# I79_014918 – C-terminal-binding protein 2 in Cricetulus griseus

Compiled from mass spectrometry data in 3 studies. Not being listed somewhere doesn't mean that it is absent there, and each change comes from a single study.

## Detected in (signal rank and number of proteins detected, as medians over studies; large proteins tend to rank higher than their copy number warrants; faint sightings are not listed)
CHO-K1 cells | rank 1800 of 4400 (3 studies, 1500 to 2000)
CHO-K1GS cells | rank 2000 of 4700 (1 study)

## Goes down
non-antibody-producing CHO-K1GS cells grown in shake-flask culture; stationary phase (168 h) vs exponential growth phase (96 h): 2-fold (n=4)